== Secondary metabolites of the mucoid cystic fibrosis isolate Pseudomonas aeruginosa mFLRO1 in artificial sputum medium ==

mFLRO1 is a mucoid Pseudomonas aeruginosa isolate from cystic fibrosis sputum. Mucoid strains overproduce the exopolysaccharide alginate, a common adaptation during chronic lung infection. The strain was cultured statically for 48 hours in SCFM2, an artificial sputum medium containing mucin and DNA. Extracts were profiled by LC-MS/MS, and compounds were identified from library matches to their fragment spectra.

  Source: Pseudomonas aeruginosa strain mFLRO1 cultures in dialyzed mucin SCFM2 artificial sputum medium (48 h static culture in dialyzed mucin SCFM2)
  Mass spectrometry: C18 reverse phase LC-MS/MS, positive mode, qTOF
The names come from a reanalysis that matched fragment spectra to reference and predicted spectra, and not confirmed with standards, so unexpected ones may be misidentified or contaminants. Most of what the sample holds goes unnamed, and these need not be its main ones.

  HHQ
  Phenazine-1-carboxamide
  Pyocyanin

HHQ, the precursor of the Pseudomonas quinolone signal, was identified together with the phenazines pyocyanin and phenazine-1-carboxamide. Pyocyanin was detected even though the cultures appeared colourless, which suggests it is made only at low levels.